# Small molecules identified in turkey meat (Meleagris gallopavo) by LC-MS/MS

Turkey meat samples were extracted in ethanol and analysed by reversed-phase liquid chromatography with positive-mode tandem mass spectrometry. Compounds were named by matching fragment spectra to reference libraries. Poultry muscle contains large amounts of the histidine dipeptides anserine and carnosine.

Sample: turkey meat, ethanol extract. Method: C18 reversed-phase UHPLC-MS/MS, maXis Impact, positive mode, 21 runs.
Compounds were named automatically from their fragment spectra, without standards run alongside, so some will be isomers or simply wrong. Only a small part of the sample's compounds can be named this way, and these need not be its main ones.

compound	runs identified in
Tryptophan	20/21
Anserine	17/21
3-Methylhistidine	15/21
Tyrosine	13/21
Carnosine	12/21
Kynurenic acid	6/21
Riboflavin	5/21
Indolelactic acid	4/21
Nicotinamide	4/21
Creatine	2/21
Histidine	2/21
N-Acetyltryptophan	2/21

Anserine, carnosine, 3-methylhistidine and creatine reflect muscle tissue.